Tb927.10.10960 – heat shock protein, putative in Trypanosoma brucei

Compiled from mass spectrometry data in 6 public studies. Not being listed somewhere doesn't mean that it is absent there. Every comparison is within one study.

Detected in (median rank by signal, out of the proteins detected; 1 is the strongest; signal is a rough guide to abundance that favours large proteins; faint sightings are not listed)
  bloodstream form | #7 of 3900 (1 study)
  cultured cells | #10 of 3600 (3 studies, 9 to 20)

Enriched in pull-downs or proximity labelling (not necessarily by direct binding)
  eYFP-MVP1 pull-down vs untagged parental control, Triton X-100 low salt, in anti-GFP pull-downs from procyclic-form Trypanosoma brucei brucei cells: 3.5-fold (n=3)
  TbVPS23 pull-down vs untagged control pull-down, in anti-GFP pull-downs from cryomilled Trypanosoma brucei cells: 4-fold (n=2)